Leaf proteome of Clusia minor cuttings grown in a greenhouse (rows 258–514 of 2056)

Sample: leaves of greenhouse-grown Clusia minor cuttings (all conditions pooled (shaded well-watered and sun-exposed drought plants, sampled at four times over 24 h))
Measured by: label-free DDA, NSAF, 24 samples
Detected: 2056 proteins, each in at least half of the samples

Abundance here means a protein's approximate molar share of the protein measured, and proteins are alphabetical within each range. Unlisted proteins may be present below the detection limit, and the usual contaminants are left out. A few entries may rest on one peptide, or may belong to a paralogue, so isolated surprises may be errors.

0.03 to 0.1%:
Id,Description
Cmi0.g10433.t1,Mitochondrial outer membrane protein porin of 36 kDa
Cmi0.g10964.t1,Germin-like protein 5-1
Cmi0.g12056.t1,"2,3-bisphosphoglycerate-independent phosphoglycerate mutase"
Cmi0.g12240.t1,"ATP synthase subunit d, mitochondrial"
Cmi0.g12505.t1,"Probable fructokinase-6, chloroplastic"
Cmi0.g12672.t1,Auxin-binding protein ABP19a
Cmi0.g13323.t1,Luminal-binding protein 5
Cmi0.g13360.t1,ATP-dependent 6-phosphofructokinase 3
Cmi0.g13515.t1,Isocitrate dehydrogenase
Cmi0.g14181.t1,Superoxide dismutase
Cmi0.g14222.t1,Probable histone H2A.1
Cmi0.g14918.t1,"Thylakoid lumenal protein TL20.3, chloroplastic"
Cmi0.g1492.t1,Tubulin beta-5 chain
Cmi0.g1535.t1,"Phosphoglucomutase, cytoplasmic"
Cmi0.g15559.t1,"Uncharacterized protein At1g32220, chloroplastic"
Cmi0.g15807.t1,"Glucose-1-phosphate adenylyltransferase large subunit 1, chloroplastic"
Cmi0.g1588.t1,"Sedoheptulose-1,7-bisphosphatase, chloroplastic"
Cmi0.g16275.t1,60S ribosomal protein L28-2
Cmi0.g16628.t1,"Heat shock 70 kDa protein, mitochondrial"
Cmi0.g16695.t1,Patellin-3
Cmi0.g16730.t1,"Photosystem II repair protein PSB27-H1, chloroplastic"
Cmi0.g1707.t1,Photosystem II protein D1
Cmi0.g17098.t1,Probable glutathione S-transferase
Cmi0.g17994.t1,hypothetical protein
Cmi0.g1848.t1,"PsbP-like protein 1, chloroplastic"
Cmi0.g1851.t1,Glutathione S-transferase DHAR2
Cmi0.g19175.t1,"Allene oxide cyclase, chloroplastic"
Cmi0.g19345.t1,Mitochondrial outer membrane protein porin of 36 kDa
Cmi0.g19463.t1,"Probable plastid-lipid-associated protein 4, chloroplastic"
Cmi0.g19484.t1,"Chlorophyll a-b binding protein CP24 10A, chloroplastic"
Cmi0.g20101.t1,"ATP synthase gamma chain, chloroplastic"
Cmi0.g20213.t1,"31 kDa ribonucleoprotein, chloroplastic"
Cmi0.g20352.t1,Cytochrome c oxidase subunit 6b-1
Cmi0.g20812.t1,"ADP,ATP carrier protein 1, mitochondrial"
Cmi0.g20967.t1,Elongation factor 1-delta
Cmi0.g2154.t1,"Photosystem I reaction center subunit IV A, chloroplastic"
Cmi0.g22026.t1,"Chlorophyll a-b binding protein 151, chloroplastic"
Cmi0.g22139.t1,Proteasome subunit alpha type-3
Cmi0.g22259.t1,"Heat shock 70 kDa protein, mitochondrial"
Cmi0.g2332.t1,"Thiamine thiazole synthase 2, chloroplastic"
Cmi0.g23806.t1,"Pyruvate dehydrogenase E1 component subunit beta-1, mitochondrial"
Cmi0.g2408.t2,"Glyoxylate/succinic semialdehyde reductase 2, chloroplastic"
Cmi0.g24129.t1,Endoplasmin homolog
Cmi0.g243.t1,40S ribosomal protein S9-2
Cmi0.g25499.t1,"Beta carbonic anhydrase 1, chloroplastic"
Cmi0.g25842.t1,"Glutamine synthetase leaf isozyme, chloroplastic"
Cmi0.g26627.t1,Major strawberry allergen Fra a 1.04
Cmi0.g26632.t1,Major allergen Pru ar 1
Cmi0.g26656.t1,60S ribosomal protein L22-2
Cmi0.g26775.t1,"Oxygen-evolving enhancer protein 3-2, chloroplastic"
Cmi0.g27691.t1,"Plastid-lipid-associated protein 6, chloroplastic"
Cmi0.g28193.t1,"L-ascorbate peroxidase T, chloroplastic"
Cmi0.g28592.t1,"31 kDa ribonucleoprotein, chloroplastic"
Cmi0.g28636.t1,Superoxide dismutase
Cmi0.g29309.t1,"Heat shock protein 90-6, mitochondrial"
Cmi0.g29594.t1,"L-ascorbate peroxidase, cytosolic"
Cmi0.g29617.t1,Peroxiredoxin-2
Cmi0.g29626.t1,Thioredoxin H-type
Cmi0.g3001.t1,40S ribosomal protein S3a
Cmi0.g30172.t1,"50S ribosomal protein L5, chloroplastic"
Cmi0.g31259.t1,Probable cinnamyl alcohol dehydrogenase 1
Cmi0.g31613.t1,"Chaperonin CPN60-2, mitochondrial"
Cmi0.g31957.t1,Histone H3.2
Cmi0.g32296.t1,17.9 kDa class II heat shock protein
Cmi0.g32353.t1,Heat shock protein 83
Cmi0.g32371.t1,"Phosphoenolpyruvate carboxylase, housekeeping isozyme"
Cmi0.g32672.t1,"Chaperone protein ClpB3, chloroplastic"
Cmi0.g32685.t1,40S ribosomal protein S19-3
Cmi0.g33295.t1,"Malate dehydrogenase, chloroplastic"
Cmi0.g33565.t1,Glutamate dehydrogenase 1
Cmi0.g34710.t1,Uncharacterized protein OsI_027940
Cmi0.g35287.t1,60S acidic ribosomal protein P0
Cmi0.g35288.t1,60S acidic ribosomal protein P0-1
Cmi0.g35491.t1,"Chaperone protein ClpC, chloroplastic"
Cmi0.g35657.t1,Luminal-binding protein 5
Cmi0.g35721.t1,Elongation factor 1-delta
Cmi0.g36134.t1,hypothetical protein
Cmi0.g36361.t1,Elongation factor 1-beta 1
Cmi0.g37895.t1,Soluble inorganic pyrophosphatase 4
Cmi0.g38818.t1,Proteasome subunit alpha type-7
Cmi0.g39248.t1,Sm-like protein LSM5
Cmi0.g39376.t1,"50S ribosomal protein L9, chloroplastic"
Cmi0.g394.t1,"31 kDa ribonucleoprotein, chloroplastic"
Cmi0.g39471.t1,Uncharacterized protein At3g61260
Cmi0.g40115.t1,22.0 kDa heat shock protein
Cmi0.g40268.t1,"Triosephosphate isomerase, chloroplastic"
Cmi0.g41072.t1,"Chaperone protein ClpB3, chloroplastic"
Cmi0.g41332.t1,Probable aldo-keto reductase 2
Cmi0.g41532.t1,"Glucose-1-phosphate adenylyltransferase small subunit, chloroplastic"
Cmi0.g41618.t1,40S ribosomal protein S7
Cmi0.g41721.t1,"Signal recognition particle 54 kDa protein, chloroplastic"
Cmi0.g41882.t1,Proteasome subunit beta type-4
Cmi0.g42438.t1,"Transketolase-2, chloroplastic"
Cmi0.g42486.t1,Nucleoside diphosphate kinase B
Cmi0.g42808.t1,"Dihydrolipoyl dehydrogenase 1, mitochondrial"
Cmi0.g42828.t1,"Phosphoribulokinase, chloroplastic"
Cmi0.g44043.t1,"Chlorophyll a-b binding protein 7, chloroplastic"
Cmi0.g4445.t1,Putative 4-hydroxy-4-methyl-2-oxoglutarate aldolase 2
Cmi0.g44454.t1,Membrane steroid-binding protein 2
Cmi0.g44580.t1,"Heat shock protein 21, chloroplastic"
Cmi0.g44738.t1,"Aspartate aminotransferase, chloroplastic"
Cmi0.g44822.t1,"Heat shock 70 kDa protein, mitochondrial"
Cmi0.g44926.t1,40S ribosomal protein S17-1
Cmi0.g44977.t1,"Fructose-bisphosphate aldolase 1, cytoplasmic"
Cmi0.g4527.t1,"20 kDa chaperonin, chloroplastic"
Cmi0.g4556.t1,"Uncharacterized oxidoreductase At1g06690, chloroplastic"
Cmi0.g45978.t1,60S ribosomal protein L12-3
Cmi0.g4604.t1,"Gamma aminobutyrate transaminase 3, chloroplastic"
Cmi0.g46355.t1,Probable aldo-keto reductase 2
Cmi0.g46723.t1,"Photosystem I reaction center subunit III, chloroplastic"
Cmi0.g47093.t1,"Uncharacterized oxidoreductase At1g06690, chloroplastic"
Cmi0.g47151.t1,14-3-3 protein 7
Cmi0.g47212.t1,"Rhodanese-like domain-containing protein 4, chloroplastic"
Cmi0.g47291.t1,"20 kDa chaperonin, chloroplastic"
Cmi0.g47339.t1,"CBS domain-containing protein CBSX3, mitochondrial"
Cmi0.g48207.t1,"Succinate dehydrogenase subunit 5, mitochondrial"
Cmi0.g49224.t1,"Cytochrome c1-1, heme protein, mitochondrial"
Cmi0.g49258.t1,Ras-related protein RABB1b
Cmi0.g500.t1,40S ribosomal protein S13
Cmi0.g50142.t1,"Carbonic anhydrase, chloroplastic"
Cmi0.g50522.t1,"Rhodanese-like domain-containing protein 4, chloroplastic"
Cmi0.g51474.t1,"Monodehydroascorbate reductase, chloroplastic/mitochondrial"
Cmi0.g51763.t1,"Prohibitin-2, mitochondrial"
Cmi0.g51953.t1,"ATPase 10, plasma membrane-type"
Cmi0.g51995.t1,"Protein HIGH CHLOROPHYLL FLUORESCENCE PHENOTYPE 173, chloroplastic"
Cmi0.g5232.t1,"Elongation factor Tu, mitochondrial"
Cmi0.g52436.t1,Acid phosphatase 1
Cmi0.g52599.t1,Chloroplastic lipocalin
Cmi0.g52954.t1,"Uncharacterized protein At1g32220, chloroplastic"
Cmi0.g5313.t1,"Oxygen-evolving enhancer protein 2, chloroplastic"
Cmi0.g53549.t1,"ACT domain-containing protein DS12, chloroplastic"
Cmi0.g53773.t1,"Chaperonin CPN60-2, mitochondrial"
Cmi0.g54739.t1,Elongation factor 1-alpha
Cmi0.g5493.t1,ACT domain-containing protein ACR11
Cmi0.g55084.t1,Isocitrate dehydrogenase
Cmi0.g55917.t1,"ATP synthase subunit O, mitochondrial"
Cmi0.g56059.t1,hypothetical protein
Cmi0.g56091.t1,60S ribosomal protein L5
Cmi0.g56140.t1,Glutamate--glyoxylate aminotransferase 2
Cmi0.g56143.t1,Elongation factor 1-alpha
Cmi0.g56715.t1,14-3-3 protein 7
Cmi0.g56850.t1,
Cmi0.g57143.t1,Auxin-binding protein ABP19a
Cmi0.g57652.t1,"ATP synthase subunit gamma, mitochondrial"
Cmi0.g57915.t1,"ATP-dependent zinc metalloprotease FTSH, chloroplastic"
Cmi0.g58051.t1,"Photosynthetic NDH subunit of lumenal location 5, chloroplastic"
Cmi0.g58067.t1,"Pyruvate dehydrogenase E1 component subunit beta-1, mitochondrial"
Cmi0.g58291.t1,"L-ascorbate peroxidase T, chloroplastic"
Cmi0.g58578.t1,"Phosphoribulokinase, chloroplastic"
Cmi0.g58590.t1,17.9 kDa class II heat shock protein
Cmi0.g58854.t1,"Peroxiredoxin Q, chloroplastic"
Cmi0.g59021.t1,Proteasome subunit alpha type-7
Cmi0.g59913.t1,"Chlorophyll a-b binding protein 151, chloroplastic"
Cmi0.g60229.t1,"Gamma carbonic anhydrase 1, mitochondrial"
Cmi0.g6053.t1,22.0 kDa heat shock protein
Cmi0.g61149.t1,Probable pyridoxal 5'-phosphate synthase subunit PDX1
Cmi0.g62495.t1,Acid phosphatase 1
Cmi0.g62569.t1,"Glycine dehydrogenase (decarboxylating), mitochondrial"
Cmi0.g64325.t1,"Pyruvate dehydrogenase E1 component subunit alpha, mitochondrial"
Cmi0.g6488.t1,Tubulin beta-5 chain
Cmi0.g65104.t1,Monodehydroascorbate reductase
Cmi0.g65659.t1,"ATP synthase subunit alpha, mitochondrial"
Cmi0.g65689.t1,"20 kDa chaperonin, chloroplastic"
Cmi0.g66231.t1,"Protease Do-like 1, chloroplastic"
Cmi0.g66475.t1,Protein disulfide-isomerase
Cmi0.g66860.t1,Probable histone H2A variant 3
Cmi0.g67122.t1,"Fructose-bisphosphate aldolase 2, chloroplastic"
Cmi0.g67481.t1,"Chlorophyll a-b binding protein 8, chloroplastic"
Cmi0.g68059.t1,40S ribosomal protein S18
Cmi0.g68825.t1,"Cytochrome b6-f complex iron-sulfur subunit, chloroplastic"
Cmi0.g6906.t1,GTP-binding nuclear protein Ran1
Cmi0.g69812.t1,"Protein HIGH CHLOROPHYLL FLUORESCENCE PHENOTYPE 173, chloroplastic"
Cmi0.g70020.t1,"Fructose-bisphosphate aldolase 2, chloroplastic"
Cmi0.g70160.t1,Nascent polypeptide-associated complex subunit beta
Cmi0.g70304.t1,"Dihydrolipoyl dehydrogenase 1, mitochondrial"
Cmi0.g70406.t1,"Probable plastid-lipid-associated protein 3, chloroplastic"
Cmi0.g7048.t1,40S ribosomal protein S9-2
Cmi0.g70508.t1,"Glucose-1-phosphate adenylyltransferase large subunit 1, chloroplastic"
Cmi0.g7138.t1,60S ribosomal protein L8-3
Cmi0.g71513.t1,Luminal-binding protein 5
Cmi0.g71584.t1,"Succinate dehydrogenase subunit 5, mitochondrial"
Cmi0.g71786.t1,60S ribosomal protein L28-2
Cmi0.g72183.t1,Glyoxylate/succinic semialdehyde reductase 1
Cmi0.g72521.t1,Glutamine synthetase cytosolic isozyme 1
Cmi0.g72635.t1,14-3-3 protein 4
Cmi0.g72638.t1,"Allene oxide cyclase, chloroplastic"
Cmi0.g72739.t1,"Chaperone protein ClpB3, chloroplastic"
Cmi0.g73150.t1,"ATPase 10, plasma membrane-type"
Cmi0.g74185.t1,"2,3-bisphosphoglycerate-independent phosphoglycerate mutase"
Cmi0.g74201.t1,40S ribosomal protein S4-3
Cmi0.g7434.t1,Proteasome subunit beta type-1
Cmi0.g74381.t1,Monodehydroascorbate reductase
Cmi0.g74498.t1,Endoplasmin homolog
Cmi0.g74573.t1,40S ribosomal protein S3a
Cmi0.g7465.t1,Probable histone H2A.6
Cmi0.g74781.t1,ADP-ribosylation factor 1
Cmi0.g75028.t1,"Probable glutathione S-transferase DHAR2, chloroplastic"
Cmi0.g75219.t1,"Phosphoglucomutase, cytoplasmic"
Cmi0.g75279.t1,60S ribosomal protein L22-2
Cmi0.g75572.t1,Soluble inorganic pyrophosphatase
Cmi0.g76803.t1,Superoxide dismutase
Cmi0.g77349.t1,Mitochondrial outer membrane protein porin 2
Cmi0.g77452.t1,"Thylakoid lumenal 19 kDa protein, chloroplastic"
Cmi0.g78126.t1,"Calcium sensing receptor, chloroplastic"
Cmi0.g78204.t1,"Fructose-1,6-bisphosphatase, chloroplastic"
Cmi0.g78395.t1,Elongation factor 1-delta
Cmi0.g78698.t1,"Glyceraldehyde-3-phosphate dehydrogenase 2, cytosolic"
Cmi0.g79470.t1,"Quinone-oxidoreductase homolog, chloroplastic"
Cmi0.g80066.t1,"Probable ATP synthase 24 kDa subunit, mitochondrial"
Cmi0.g80836.t1,"PsbP domain-containing protein 1, chloroplastic"
Cmi0.g8132.t1,Succinate--CoA ligase
Cmi0.g81381.t1,"30S ribosomal protein S1, chloroplastic"
Cmi0.g82657.t1,"Chlorophyll a-b binding protein CP29.2, chloroplastic"
Cmi0.g82798.t1,"2-isopropylmalate synthase 2, chloroplastic"
Cmi0.g83043.t1,Probable aquaporin PIP1-2
Cmi0.g83174.t1,"PsbP-like protein 1, chloroplastic"
Cmi0.g83638.t1,"Photosystem II stability/assembly factor HCF136, chloroplastic"
Cmi0.g84.t1,Glutaredoxin-C2
Cmi0.g84072.t1,Universal stress protein A-like protein
Cmi0.g84625.t1,"Pyruvate kinase 1, cytosolic"
Cmi0.g8470.t1,14-3-3 protein 7
Cmi0.g85487.t1,Malate dehydrogenase
Cmi0.g85604.t1,"ADP,ATP carrier protein 1, mitochondrial"
Cmi0.g8596.t1,Glutamate dehydrogenase 1
Cmi0.g87078.t1,"Chaperonin CPN60-2, mitochondrial"
Cmi0.g87849.t1,Acid phosphatase 1
Cmi0.g88033.t1,"Plastid lipid-associated protein 3, chloroplastic"
Cmi0.g88105.t1,Patellin-3
Cmi0.g88903.t1,"Chlorophyll a-b binding protein CP24 10A, chloroplastic"
Cmi0.g88938.t1,"Probable plastid-lipid-associated protein 4, chloroplastic"
Cmi0.g8931.t1,"Glutamine synthetase leaf isozyme, chloroplastic"
Cmi0.g89870.t1,"Protein THYLAKOID FORMATION1, chloroplastic"
Cmi0.g90762.t1,Protein disulfide-isomerase
Cmi0.g91076.t1,Enoyl-[acyl-carrier-protein] reductase
Cmi0.g91196.t1,"50S ribosomal protein L5, chloroplastic"
Cmi0.g91510.t1,Probable histone H2AXb
Cmi0.g92220.t1,Peptidyl-prolyl cis-trans isomerase
Cmi0.g92225.t1,"Triosephosphate isomerase, chloroplastic"
Cmi0.g92238.t1,hypothetical protein
Cmi0.g92327.t1,Glycine-rich RNA-binding protein
Cmi0.g92480.t1,Elongation factor 1-alpha
Cmi0.g92824.t1,"2-Cys peroxiredoxin BAS1-like, chloroplastic"
Cmi0.g93384.t1,hypothetical protein
Cmi0.g93422.t1,"ATP-dependent zinc metalloprotease FTSH 2, chloroplastic"
Cmi0.g94000.t1,Aquaporin PIP2-7
Cmi0.g94259.t1,Chloroplastic lipocalin
Cmi0.g94342.t1,Proteasome subunit beta type-4
Cmi0.g94682.t1,Major allergen Mal d 1
Cmi0.g95002.t1,Nascent polypeptide-associated complex subunit alpha-like protein 2
Cmi0.g95043.t1,"Protein THYLAKOID FORMATION1, chloroplastic"
Cmi0.g95692.t1,Ras-related protein RABB1c
Cmi0.g96106.t1,"Allene oxide cyclase, chloroplastic"
Cmi0.g96302.t1,Glutathione S-transferase DHAR2
Cmi0.g96980.t1,"31 kDa ribonucleoprotein, chloroplastic"
Cmi0.g97127.t1,40S ribosomal protein S19-3
Cmi0.g98466.t1,Mitochondrial outer membrane protein porin of 34 kDa
Cmi0.g99180.t1,40S ribosomal protein S4-3